hupB3 (DNA-binding protein HU family), Cupriavidus necator

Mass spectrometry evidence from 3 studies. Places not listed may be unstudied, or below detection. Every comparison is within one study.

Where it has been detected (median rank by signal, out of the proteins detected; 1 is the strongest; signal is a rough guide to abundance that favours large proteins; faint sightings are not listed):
- cultured cells  #37 of 2000 (3 studies, 11 to 150)

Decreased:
- dilution rate 0.25 per h vs 0.05 per h, both fructose-limited [Cupriavidus necator H16 cells from substrate-limited chemostats]: 1.9x (n=4)
- dilution rate 0.25 per h vs 0.05 per h, both formate-limited [Cupriavidus necator H16 cells from substrate-limited chemostats]: 1.9x (n=4)